Title: SORT1 – Sortilin, Bos taurus

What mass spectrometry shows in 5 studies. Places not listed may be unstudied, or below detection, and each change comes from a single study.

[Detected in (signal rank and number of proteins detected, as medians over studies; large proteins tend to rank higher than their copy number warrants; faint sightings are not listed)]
* testis: rank 1500 of 4400 (1 study)
* sperm: rank 1400 of 2500 (1 study)
* granulosa cells: rank 2400 of 4100 (1 study)
* anterior pituitary: rank 2500 of 3800 (1 study)
* kidney: rank 3300 of 5200 (1 study)